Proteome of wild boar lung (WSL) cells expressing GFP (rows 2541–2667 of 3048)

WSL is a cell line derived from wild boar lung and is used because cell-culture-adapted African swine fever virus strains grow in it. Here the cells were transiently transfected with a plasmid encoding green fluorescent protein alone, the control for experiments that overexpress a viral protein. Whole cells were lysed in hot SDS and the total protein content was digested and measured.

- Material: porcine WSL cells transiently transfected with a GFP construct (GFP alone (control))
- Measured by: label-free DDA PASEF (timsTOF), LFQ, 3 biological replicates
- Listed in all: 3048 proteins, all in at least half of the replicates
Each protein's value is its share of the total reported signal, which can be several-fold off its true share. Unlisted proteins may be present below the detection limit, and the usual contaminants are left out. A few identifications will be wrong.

{"rank": 2541, "gene or accession": "ENSSSCP00000032076", "protein name": "ENSSSCG00000012400 sorting nexin 12 - VGNC Symbol VGNC:93305", "share (ppm)": 35, "detected in": "3/3"}
{"rank": 2542, "gene or accession": "ENSSSCP00000067165", "protein name": "ENSSSCG00000025303 family with sequence similarity 50 member A - VGNC Symbol VGNC:87972", "share (ppm)": 35, "detected in": "3/3"}
{"rank": 2543, "gene or accession": "ENSSSCP00000037853", "protein name": "ENSSSCG00000033334 COP9 signalosome subunit 7B - HGNC:16760", "share (ppm)": 35, "detected in": "3/3"}
{"rank": 2544, "gene or accession": "ENSSSCP00000071739", "protein name": "ENSSSCG00000021634 protein phosphatase 1 regulatory subunit 8 - VGNC Symbol VGNC:91742", "share (ppm)": 35, "detected in": "3/3"}
{"rank": 2545, "gene or accession": "ENSSSCP00000000168", "protein name": "ENSSSCG00000000161 PWP1 homolog endonuclein - VGNC Symbol VGNC:92009", "share (ppm)": 35, "detected in": "3/3"}
{"rank": 2546, "gene or accession": "ENSSSCP00000033279", "protein name": "ENSSSCG00000009047 SWI/SNF related matrix associated actin dependent regulator of chromatin subfamily a member 5 - VGNC Symbol VGNC:93228", "share (ppm)": 35, "detected in": "3/3"}
{"rank": 2547, "gene or accession": "ENSSSCP00000007718", "protein name": "ENSSSCG00000007249 nucleolar protein 4 like - HGNC:16106", "share (ppm)": 34, "detected in": "2/3"}
{"rank": 2548, "gene or accession": "ENSSSCP00000000794", "protein name": "ENSSSCG00000000746 WASH complex subunit 1 - NCBI gene (formerly Entrezgene) 100512536", "share (ppm)": 34, "detected in": "2/3"}
{"rank": 2549, "gene or accession": "ENSSSCP00000006326", "protein name": "ENSSSCG00000005917 heat shock transcription factor 1 - VGNC Symbol VGNC:88993", "share (ppm)": 34, "detected in": "3/3"}
{"rank": 2550, "gene or accession": "ENSSSCP00000003939", "protein name": "ENSSSCG00000003634 ADP-ribosylserine hydrolase - VGNC Symbol VGNC:85153", "share (ppm)": 34, "detected in": "2/3"}
{"rank": 2551, "gene or accession": "ENSSSCP00000061039", "protein name": "ENSSSCG00000006641 prune exopolyphosphatase 1 - VGNC Symbol VGNC:91890", "share (ppm)": 34, "detected in": "2/3"}
{"rank": 2552, "gene or accession": "ENSSSCP00000002051", "protein name": "ENSSSCG00000042572 IMP U3 small nucleolar ribonucleoprotein 3 - NCBI gene (formerly Entrezgene) 100151831", "share (ppm)": 34, "detected in": "2/3"}
{"rank": 2553, "gene or accession": "ENSSSCP00000054568", "protein name": "ENSSSCG00000039194 KN motif and ankyrin repeat domains 2 - VGNC Symbol VGNC:89296", "share (ppm)": 34, "detected in": "3/3"}
{"rank": 2554, "gene or accession": "ENSSSCP00000036445", "protein name": "ENSSSCG00000016158 LanC like 1 - VGNC Symbol VGNC:96401", "share (ppm)": 34, "detected in": "3/3"}
{"rank": 2555, "gene or accession": "ENSSSCP00000007147", "protein name": "ENSSSCG00000006703 protein kinase AMP-activated non-catalytic subunit beta 2 - VGNC Symbol VGNC:91799", "share (ppm)": 34, "detected in": "3/3"}
{"rank": 2556, "gene or accession": "ENSSSCP00000017313", "protein name": "ENSSSCG00000016339 ILK associated serine/threonine phosphatase - VGNC Symbol VGNC:95645", "share (ppm)": 34, "detected in": "3/3"}
{"rank": 2557, "gene or accession": "ENSSSCP00000072693", "protein name": "ENSSSCG00000036074 adaptor related protein complex 1 subunit sigma 2 - VGNC Symbol VGNC:85382", "share (ppm)": 34, "detected in": "2/3"}
{"rank": 2558, "gene or accession": "SLC2A1", "protein name": "Solute carrier family 2, facilitated glucose transporter member 1", "share (ppm)": 34, "detected in": "2/3"}
{"rank": 2559, "gene or accession": "ENSSSCP00000058411", "protein name": "ENSSSCG00000032054 canopy FGF signaling regulator 4 - VGNC Symbol VGNC:86842", "share (ppm)": 34, "detected in": "3/3"}
{"rank": 2560, "gene or accession": "ENSSSCP00000022234", "protein name": "ENSSSCG00000028109 syntrophin beta 2 - VGNC Symbol VGNC:93298", "share (ppm)": 34, "detected in": "3/3"}
{"rank": 2561, "gene or accession": "ENSSSCP00000057714", "protein name": "ENSSSCG00000010156 AT-rich interaction domain 4B - HGNC:15550", "share (ppm)": 34, "detected in": "3/3"}
{"rank": 2562, "gene or accession": "ENSSSCP00000048575", "protein name": "ENSSSCG00000036411 acyl-CoA thioesterase 13 - VGNC Symbol VGNC:85018", "share (ppm)": 34, "detected in": "2/3"}
{"rank": 2563, "gene or accession": "ENSSSCP00000055833", "protein name": "ENSSSCG00000032787 aminolevulinate dehydratase - VGNC Symbol VGNC:85234", "share (ppm)": 34, "detected in": "3/3"}
{"rank": 2564, "gene or accession": "ENSSSCP00000067540", "protein name": "ENSSSCG00000004587 myosin IE - VGNC Symbol VGNC:90528", "share (ppm)": 34, "detected in": "3/3"}
{"rank": 2565, "gene or accession": "ENSSSCP00000003318", "protein name": "ENSSSCG00000003064 ETHE1 persulfide dioxygenase - VGNC Symbol VGNC:87805", "share (ppm)": 34, "detected in": "3/3"}
{"rank": 2566, "gene or accession": "ENSSSCP00000069656", "protein name": "ENSSSCG00000036812 myosin phosphatase Rho interacting protein - VGNC Symbol VGNC:99015", "share (ppm)": 34, "detected in": "3/3"}
{"rank": 2567, "gene or accession": "ENSSSCP00000025606", "protein name": "ENSSSCG00000029608 SEC62 homolog preprotein translocation factor - NCBI gene (formerly Entrezgene) 100125961", "share (ppm)": 34, "detected in": "3/3"}
{"rank": 2568, "gene or accession": "ENSSSCP00000015734", "protein name": "ENSSSCG00000029388 phosphodiesterase 2A - VGNC Symbol VGNC:91251", "share (ppm)": 34, "detected in": "3/3"}
{"rank": 2569, "gene or accession": "ENSSSCP00000007508", "protein name": "ENSSSCG00000007046 tRNA methyltransferase 6 - VGNC Symbol VGNC:95956", "share (ppm)": 34, "detected in": "2/3"}
{"rank": 2570, "gene or accession": "ENSSSCP00000069456", "protein name": "ENSSSCG00000013629 SWI/SNF related matrix associated actin dependent regulator of chromatin subfamily a member 4 - VGNC Symbol VGNC:93227", "share (ppm)": 34, "detected in": "3/3"}
{"rank": 2571, "gene or accession": "ENSSSCP00000001128", "protein name": "ENSSSCG00000001057 mitochondrial calcium uniporter regulator 1 - VGNC Symbol VGNC:90087", "share (ppm)": 34, "detected in": "3/3"}
{"rank": 2572, "gene or accession": "ENSSSCP00000016334", "protein name": "ENSSSCG00000015407 G protein subunit alpha i1 - VGNC Symbol VGNC:88521", "share (ppm)": 33, "detected in": "3/3"}
{"rank": 2573, "gene or accession": "ENSSSCP00000010926", "protein name": "ENSSSCG00000010248 kinesin family binding protein - VGNC Symbol VGNC:89476", "share (ppm)": 33, "detected in": "3/3"}
{"rank": 2574, "gene or accession": "ENSSSCP00000043201", "protein name": "ENSSSCG00000011720 muscleblind like splicing regulator 1 - VGNC Symbol VGNC:90054", "share (ppm)": 33, "detected in": "3/3"}
{"rank": 2575, "gene or accession": "ENSSSCP00000041120", "protein name": "ENSSSCG00000038955 calcium modulating ligand - VGNC Symbol VGNC:86161", "share (ppm)": 33, "detected in": "3/3"}
{"rank": 2576, "gene or accession": "ENSSSCP00000066254", "protein name": "ENSSSCG00000007247 kinesin family member 3B - VGNC Symbol VGNC:96392", "share (ppm)": 33, "detected in": "3/3"}
{"rank": 2577, "gene or accession": "ENSSSCP00000043398", "protein name": "ENSSSCG00000037782 mitochondrial ribosomal protein S28 - VGNC Symbol VGNC:90392", "share (ppm)": 33, "detected in": "2/3"}
{"rank": 2578, "gene or accession": "ENSSSCP00000007441", "protein name": "ENSSSCG00000006983 CCR4-NOT transcription complex subunit 7 - VGNC Symbol VGNC:95604", "share (ppm)": 33, "detected in": "2/3"}
{"rank": 2579, "gene or accession": "ENSSSCP00000073612", "protein name": "ENSSSCG00000016970 survival of motor neuron 1 telomeric - NCBI gene (formerly Entrezgene) 100170853", "share (ppm)": 33, "detected in": "3/3"}
{"rank": 2580, "gene or accession": "ENSSSCP00000029651", "protein name": "ENSSSCG00000012822 membrane palmitoylated protein 1 - VGNC Symbol VGNC:98132", "share (ppm)": 33, "detected in": "3/3"}
{"rank": 2581, "gene or accession": "ENSSSCP00000047062", "protein name": "ENSSSCG00000039658 of 1 Hsap:cerebral dopamine neurotrophic factor - HGNC:24913", "share (ppm)": 33, "detected in": "2/3"}
{"rank": 2582, "gene or accession": "ENSSSCP00000067969", "protein name": "ENSSSCG00000033577 mediator complex subunit 30 - VGNC Symbol VGNC:90119", "share (ppm)": 33, "detected in": "2/3"}
{"rank": 2583, "gene or accession": "ENSSSCP00000064166", "protein name": "ENSSSCG00000015958 pyruvate dehydrogenase kinase 1 - VGNC Symbol VGNC:98180", "share (ppm)": 33, "detected in": "3/3"}
{"rank": 2584, "gene or accession": "ENSSSCP00000002964", "protein name": "ENSSSCG00000002746 dihydroorotate dehydrogenase (quinone) - VGNC Symbol VGNC:96780", "share (ppm)": 33, "detected in": "3/3"}
{"rank": 2585, "gene or accession": "ENSSSCP00000017549", "protein name": "ENSSSCG00000016565 zinc finger C3HC-type containing 1 - VGNC Symbol VGNC:95104", "share (ppm)": 33, "detected in": "3/3"}
{"rank": 2586, "gene or accession": "ENSSSCP00000003862", "protein name": "ENSSSCG00000003559 AT-rich interaction domain 1A - VGNC Symbol VGNC:85505", "share (ppm)": 33, "detected in": "3/3"}
{"rank": 2587, "gene or accession": "ENSSSCP00000031255", "protein name": "ENSSSCG00000015790 solute carrier family 25 member 4 - VGNC Symbol VGNC:95503", "share (ppm)": 33, "detected in": "2/3"}
{"rank": 2588, "gene or accession": "ENSSSCP00000057290", "protein name": "ENSSSCG00000023130 activating signal cointegrator 1 complex subunit 1 - VGNC Symbol VGNC:85569", "share (ppm)": 33, "detected in": "3/3"}
{"rank": 2589, "gene or accession": "ENSSSCP00000009111", "protein name": "ENSSSCG00000008546 GPN-loop GTPase 1 - VGNC Symbol VGNC:88591", "share (ppm)": 33, "detected in": "3/3"}
{"rank": 2590, "gene or accession": "ENSSSCP00000007404", "protein name": "ENSSSCG00000025691 BCL10 immune signaling adaptor - VGNC Symbol VGNC:96561", "share (ppm)": 33, "detected in": "3/3"}
{"rank": 2591, "gene or accession": "ENSSSCP00000069373", "protein name": "ENSSSCG00000026044 farnesyl-diphosphate farnesyltransferase 1 - VGNC Symbol VGNC:88076", "share (ppm)": 33, "detected in": "3/3"}
{"rank": 2592, "gene or accession": "ENSSSCP00000070425", "protein name": "ENSSSCG00000037556 component of oligomeric golgi complex 5 - VGNC Symbol VGNC:86857", "share (ppm)": 33, "detected in": "3/3"}
{"rank": 2593, "gene or accession": "ENSSSCP00000025864", "protein name": "ENSSSCG00000006879 polypyrimidine tract binding protein 2 - VGNC Symbol VGNC:91937", "share (ppm)": 33, "detected in": "3/3"}
{"rank": 2594, "gene or accession": "ENSSSCP00000010036", "protein name": "ENSSSCG00000009405 succinate-CoA ligase ADP-forming subunit beta - HGNC:11448", "share (ppm)": 33, "detected in": "2/3"}
{"rank": 2595, "gene or accession": "ENSSSCP00000048016", "protein name": "ENSSSCG00000033526 BAG cochaperone 2 - VGNC Symbol VGNC:85744", "share (ppm)": 33, "detected in": "2/3"}
{"rank": 2596, "gene or accession": "ENSSSCP00000004839", "protein name": "ENSSSCG00000004485 CD109 molecule - VGNC Symbol VGNC:86388", "share (ppm)": 33, "detected in": "3/3"}
{"rank": 2597, "gene or accession": "ENSSSCP00000016876", "protein name": "ENSSSCG00000015924 SPC25 component of NDC80 kinetochore complex - VGNC Symbol VGNC:96028", "share (ppm)": 33, "detected in": "3/3"}
{"rank": 2598, "gene or accession": "ENSSSCP00000036198", "protein name": "ENSSSCG00000010929 cytochrome b5 reductase 1 - VGNC Symbol VGNC:95584", "share (ppm)": 33, "detected in": "3/3"}
{"rank": 2599, "gene or accession": "ENSSSCP00000015923", "protein name": "ENSSSCG00000014998 aminoadipate-semialdehyde dehydrogenase-phosphopantetheinyl transferase - VGNC Symbol VGNC:84943", "share (ppm)": 33, "detected in": "2/3"}
{"rank": 2600, "gene or accession": "ENSSSCP00000005562", "protein name": "ENSSSCG00000005174 Ras related GTP binding A - VGNC Symbol VGNC:92455", "share (ppm)": 33, "detected in": "2/3"}
{"rank": 2601, "gene or accession": "ENSSSCP00000051172", "protein name": "ENSSSCG00000040634 endoplasmic reticulum protein 44 - VGNC Symbol VGNC:87783", "share (ppm)": 33, "detected in": "2/3"}
{"rank": 2602, "gene or accession": "ENSSSCP00000006118", "protein name": "ENSSSCG00000005711 nucleoporin 214 - VGNC Symbol VGNC:90979", "share (ppm)": 33, "detected in": "3/3"}
{"rank": 2603, "gene or accession": "ENSSSCP00000031111", "protein name": "ENSSSCG00000015955 integrin subunit alpha 6 - VGNC Symbol VGNC:96378", "share (ppm)": 33, "detected in": "3/3"}
{"rank": 2604, "gene or accession": "ENSSSCP00000011160", "protein name": "ENSSSCG00000010471 kinesin family member 11 - VGNC Symbol VGNC:89452", "share (ppm)": 33, "detected in": "3/3"}
{"rank": 2605, "gene or accession": "ENSSSCP00000071059", "protein name": "ENSSSCG00000011385 acylaminoacyl-peptide hydrolase - VGNC Symbol VGNC:85408", "share (ppm)": 33, "detected in": "3/3"}
{"rank": 2606, "gene or accession": "ENSSSCP00000034835", "protein name": "ENSSSCG00000022454 nuclear receptor binding protein 1 - VGNC Symbol VGNC:90891", "share (ppm)": 33, "detected in": "3/3"}
{"rank": 2607, "gene or accession": "ENSSSCP00000036965", "protein name": "ENSSSCG00000006866 dihydrolipoamide branched chain transacylase E2 - VGNC Symbol VGNC:87169", "share (ppm)": 33, "detected in": "2/3"}
{"rank": 2608, "gene or accession": "ENSSSCP00000032973", "protein name": "ENSSSCG00000010032 phosphatidylserine decarboxylase - VGNC Symbol VGNC:91462", "share (ppm)": 33, "detected in": "3/3"}
{"rank": 2609, "gene or accession": "ENSSSCP00000068002", "protein name": "ENSSSCG00000013402 ubiquitin specific peptidase 47 - VGNC Symbol VGNC:94769", "share (ppm)": 33, "detected in": "3/3"}
{"rank": 2610, "gene or accession": "ENSSSCP00000032946", "protein name": "ENSSSCG00000014057 Fas associated factor family member 2 - VGNC Symbol VGNC:87880", "share (ppm)": 33, "detected in": "2/3"}
{"rank": 2611, "gene or accession": "ENSSSCP00000007060", "protein name": "ENSSSCG00000006621 cingulin - VGNC Symbol VGNC:98753", "share (ppm)": 32, "detected in": "3/3"}
{"rank": 2612, "gene or accession": "ENSSSCP00000064316", "protein name": "ENSSSCG00000033257 leucine zipper and CTNNBIP1 domain containing - VGNC Symbol VGNC:89925", "share (ppm)": 32, "detected in": "3/3"}
{"rank": 2613, "gene or accession": "ENSSSCP00000054044", "protein name": "ENSSSCG00000033524 KRR1 small subunit processome component homolog - VGNC Symbol VGNC:89575", "share (ppm)": 32, "detected in": "3/3"}
{"rank": 2614, "gene or accession": "ENSSSCP00000070354", "protein name": "ENSSSCG00000050498 purine rich element binding protein A - HGNC:9701", "share (ppm)": 32, "detected in": "3/3"}
{"rank": 2615, "gene or accession": "ENSSSCP00000012268", "protein name": "ENSSSCG00000011510 TATA element modulatory factor 1 - VGNC Symbol VGNC:94223", "share (ppm)": 32, "detected in": "3/3"}
{"rank": 2616, "gene or accession": "ENSSSCP00000051782", "protein name": "ENSSSCG00000033444 SPC24 component of NDC80 kinetochore complex - VGNC Symbol VGNC:93393", "share (ppm)": 32, "detected in": "3/3"}
{"rank": 2617, "gene or accession": "ENSSSCP00000059662", "protein name": "ENSSSCG00000017693 apoptosis antagonizing transcription factor - VGNC Symbol VGNC:84945", "share (ppm)": 32, "detected in": "3/3"}
{"rank": 2618, "gene or accession": "ENSSSCP00000022983", "protein name": "ENSSSCG00000023743 claudin 6 - VGNC Symbol VGNC:86739", "share (ppm)": 32, "detected in": "2/3"}
{"rank": 2619, "gene or accession": "ENSSSCP00000047871", "protein name": "ENSSSCG00000024973 guanylate binding protein 1 interferon-inducible - NCBI gene (formerly Entrezgene) 100151938", "share (ppm)": 32, "detected in": "3/3"}
{"rank": 2620, "gene or accession": "ENSSSCP00000060654", "protein name": "ENSSSCG00000009460 DIS3 homolog exosome endoribonuclease and 3-5 exoribonuclease - VGNC Symbol VGNC:87315", "share (ppm)": 32, "detected in": "3/3"}
{"rank": 2621, "gene or accession": "ENSSSCP00000054008", "protein name": "ENSSSCG00000015602 integrator complex subunit 7 - VGNC Symbol VGNC:89167", "share (ppm)": 32, "detected in": "3/3"}
{"rank": 2622, "gene or accession": "ENSSSCP00000011209", "protein name": "ENSSSCG00000010520 MMS19 homolog cytosolic iron-sulfur assembly component - VGNC Symbol VGNC:90283", "share (ppm)": 32, "detected in": "3/3"}
{"rank": 2623, "gene or accession": "ENSSSCP00000027275", "protein name": "ENSSSCG00000021973 glutathione peroxidase 8 (putative) - HGNC:33100", "share (ppm)": 32, "detected in": "2/3"}
{"rank": 2624, "gene or accession": "ENSSSCP00000050744", "protein name": "ENSSSCG00000016438 negative regulator of ubiquitin like proteins 1 - VGNC Symbol VGNC:90942", "share (ppm)": 32, "detected in": "2/3"}
{"rank": 2625, "gene or accession": "ENSSSCP00000041639", "protein name": "ENSSSCG00000026004 methionine sulfoxide reductase B3 - VGNC Symbol VGNC:90427", "share (ppm)": 32, "detected in": "3/3"}
{"rank": 2626, "gene or accession": "ENSSSCP00000001946", "protein name": "ENSSSCG00000001780 fumarylacetoacetate hydrolase - VGNC Symbol VGNC:87881", "share (ppm)": 32, "detected in": "2/3"}
{"rank": 2627, "gene or accession": "ENSSSCP00000044863", "protein name": "ENSSSCG00000038854 proteasome inhibitor subunit 1 - VGNC Symbol VGNC:96512", "share (ppm)": 32, "detected in": "2/3"}
{"rank": 2628, "gene or accession": "ENSSSCP00000060130", "protein name": "ENSSSCG00000006306 myelin protein zero like 1 - VGNC Symbol VGNC:90335", "share (ppm)": 32, "detected in": "3/3"}
{"rank": 2629, "gene or accession": "ENSSSCP00000052955", "protein name": "ENSSSCG00000040457 epsin 2 - VGNC Symbol VGNC:97982", "share (ppm)": 32, "detected in": "3/3"}
{"rank": 2630, "gene or accession": "ENSSSCP00000009059", "protein name": "ENSSSCG00000008493 CCAAT enhancer binding protein zeta - VGNC Symbol VGNC:86535", "share (ppm)": 32, "detected in": "3/3"}
{"rank": 2631, "gene or accession": "ENSSSCP00000007956", "protein name": "ENSSSCG00000007469 protein tyrosine phosphatase non-receptor type 1 - VGNC Symbol VGNC:96519", "share (ppm)": 32, "detected in": "3/3"}
{"rank": 2632, "gene or accession": "ENSSSCP00000043482", "protein name": "ENSSSCG00000036887 caseinolytic mitochondrial matrix peptidase chaperone subunit B - VGNC Symbol VGNC:86776", "share (ppm)": 32, "detected in": "3/3"}
{"rank": 2633, "gene or accession": "ENSSSCP00000063873", "protein name": "ENSSSCG00000028856 ATP binding cassette subfamily F member 3 - VGNC Symbol VGNC:84967", "share (ppm)": 32, "detected in": "3/3"}
{"rank": 2634, "gene or accession": "ENSSSCP00000023405", "protein name": "ENSSSCG00000026301 RAP2C member of RAS onco family - VGNC Symbol VGNC:92090", "share (ppm)": 32, "detected in": "2/3"}
{"rank": 2635, "gene or accession": "ENSSSCP00000046412", "protein name": "ENSSSCG00000005389 testis expressed 10 - VGNC Symbol VGNC:98364", "share (ppm)": 32, "detected in": "3/3"}
{"rank": 2636, "gene or accession": "ENSSSCP00000007926", "protein name": "ENSSSCG00000007438 nuclear receptor coactivator 5 - VGNC Symbol VGNC:95702", "share (ppm)": 32, "detected in": "3/3"}
{"rank": 2637, "gene or accession": "ENSSSCP00000002569", "protein name": "ENSSSCG00000002372 YLP motif containing 1 - VGNC Symbol VGNC:95034", "share (ppm)": 32, "detected in": "3/3"}
{"rank": 2638, "gene or accession": "ENSSSCP00000061128", "protein name": "ENSSSCG00000038222 CDK2 associated cullin domain 1 - VGNC Symbol VGNC:86132", "share (ppm)": 32, "detected in": "2/3"}
{"rank": 2639, "gene or accession": "ENSSSCP00000057333", "protein name": "ENSSSCG00000002952 Yip1 interacting factor homolog B membrane trafficking protein - VGNC Symbol VGNC:95026", "share (ppm)": 32, "detected in": "2/3"}
{"rank": 2640, "gene or accession": "ENSSSCP00000019978", "protein name": "ENSSSCG00000034302 solute carrier family 12 member 7 - VGNC Symbol VGNC:92926", "share (ppm)": 31, "detected in": "3/3"}
{"rank": 2641, "gene or accession": "ENSSSCP00000060535", "protein name": "ENSSSCG00000004371 crystallin beta-gamma domain containing 1 - VGNC Symbol VGNC:87018", "share (ppm)": 31, "detected in": "3/3"}
{"rank": 2642, "gene or accession": "ENSSSCP00000018431", "protein name": "ENSSSCG00000017396 PSMC3 interacting protein - VGNC Symbol VGNC:91914", "share (ppm)": 31, "detected in": "3/3"}
{"rank": 2643, "gene or accession": "ENSSSCP00000035461", "protein name": "ENSSSCG00000013884 microtubule associated protein 1S - VGNC Symbol VGNC:89980", "share (ppm)": 31, "detected in": "3/3"}
{"rank": 2644, "gene or accession": "ENSSSCP00000007940", "protein name": "ENSSSCG00000007452 TP53 regulating kinase - VGNC Symbol VGNC:95781", "share (ppm)": 31, "detected in": "2/3"}
{"rank": 2645, "gene or accession": "ENSSSCP00000039505", "protein name": "ENSSSCG00000034976 of 1 Hsap:UDP glucuronosyltransferase family 2 member A3 - HGNC:28528", "share (ppm)": 31, "detected in": "3/3"}
{"rank": 2646, "gene or accession": "ENSSSCP00000002233", "protein name": "ENSSSCG00000002042 OXA1L mitochondrial inner membrane protein - VGNC Symbol VGNC:91112", "share (ppm)": 31, "detected in": "3/3"}
{"rank": 2647, "gene or accession": "ENSSSCP00000064268", "protein name": "ENSSSCG00000021007 mitochondrial ribosomal protein L19 - VGNC Symbol VGNC:90355", "share (ppm)": 31, "detected in": "2/3"}
{"rank": 2648, "gene or accession": "ENSSSCP00000014137", "protein name": "ENSSSCG00000013304 N-acetyltransferase 10 - VGNC Symbol VGNC:90585", "share (ppm)": 31, "detected in": "3/3"}
{"rank": 2649, "gene or accession": "ENSSSCP00000015048", "protein name": "ENSSSCG00000014151 centrin 3 - VGNC Symbol VGNC:86592", "share (ppm)": 31, "detected in": "3/3"}
{"rank": 2650, "gene or accession": "ENSSSCP00000053314", "protein name": "ENSSSCG00000009479 RNA binding motif protein 26 - VGNC Symbol VGNC:92153", "share (ppm)": 31, "detected in": "3/3"}
{"rank": 2651, "gene or accession": "ENSSSCP00000057732", "protein name": "ENSSSCG00000030119 pre-mRNA processing factor 3 - VGNC Symbol VGNC:91840", "share (ppm)": 31, "detected in": "3/3"}
{"rank": 2652, "gene or accession": "MRPS18B", "protein name": "Small ribosomal subunit protein mS40", "share (ppm)": 31, "detected in": "3/3"}
{"rank": 2653, "gene or accession": "ENSSSCP00000034692", "protein name": "ENSSSCG00000010599 programmed cell death 11 - VGNC Symbol VGNC:91242", "share (ppm)": 31, "detected in": "3/3"}
{"rank": 2654, "gene or accession": "ENSSSCP00000039211", "protein name": "ENSSSCG00000014818 StAR related lipid transfer domain containing 10 - VGNC Symbol VGNC:93530", "share (ppm)": 31, "detected in": "3/3"}
{"rank": 2655, "gene or accession": "ENSSSCP00000011817", "protein name": "ENSSSCG00000011079 phosphatidylinositol-5-phosphate 4-kinase type 2 alpha - VGNC Symbol VGNC:96485", "share (ppm)": 31, "detected in": "3/3"}
{"rank": 2656, "gene or accession": "ENSSSCP00000043735", "protein name": "ENSSSCG00000030222 anaphase promoting complex subunit 7 - VGNC Symbol VGNC:85300", "share (ppm)": 31, "detected in": "3/3"}
{"rank": 2657, "gene or accession": "ENSSSCP00000017995", "protein name": "ENSSSCG00000016985 BCL2 interacting protein 1 - VGNC Symbol VGNC:85853", "share (ppm)": 31, "detected in": "2/3"}
{"rank": 2658, "gene or accession": "SCD", "protein name": "Stearoyl-CoA desaturase", "share (ppm)": 31, "detected in": "2/3"}
{"rank": 2659, "gene or accession": "ENSSSCP00000002556", "protein name": "ENSSSCG00000002357 aldehyde dehydrogenase 6 family member A1 - VGNC Symbol VGNC:85242", "share (ppm)": 31, "detected in": "3/3"}
{"rank": 2660, "gene or accession": "ENSSSCP00000036682", "protein name": "ENSSSCG00000013938 GATA zinc finger domain containing 2A - VGNC Symbol VGNC:88368", "share (ppm)": 31, "detected in": "3/3"}
{"rank": 2661, "gene or accession": "ENSSSCP00000037619", "protein name": "ENSSSCG00000039311 neuronal calcium sensor 1 - VGNC Symbol VGNC:90620", "share (ppm)": 30, "detected in": "2/3"}
{"rank": 2662, "gene or accession": "ENSSSCP00000066886", "protein name": "ENSSSCG00000009349 replication factor C subunit 3 - VGNC Symbol VGNC:92233", "share (ppm)": 30, "detected in": "3/3"}
{"rank": 2663, "gene or accession": "ENSSSCP00000026394", "protein name": "ENSSSCG00000022096 POU class 3 homeobox 3 - VGNC Symbol VGNC:91676", "share (ppm)": 30, "detected in": "3/3"}
{"rank": 2664, "gene or accession": "ENSSSCP00000037303", "protein name": "ENSSSCG00000003421 F-box protein 6 - NCBI gene (formerly Entrezgene) 100524148", "share (ppm)": 30, "detected in": "3/3"}
{"rank": 2665, "gene or accession": "ENSSSCP00000059181", "protein name": "ENSSSCG00000017054 cytoplasmic FMR1 interacting protein 2 - VGNC Symbol VGNC:87127", "share (ppm)": 30, "detected in": "3/3"}
{"rank": 2666, "gene or accession": "ENSSSCP00000056797", "protein name": "ENSSSCG00000033144 YTH N6-methyladenosine RNA binding protein 3 - VGNC Symbol VGNC:95044", "share (ppm)": 30, "detected in": "3/3"}
{"rank": 2667, "gene or accession": "ENSSSCP00000003959", "protein name": "ENSSSCG00000003654 microtubule actin crosslinking factor 1 - VGNC Symbol VGNC:98496", "share (ppm)": 30, "detected in": "3/3"}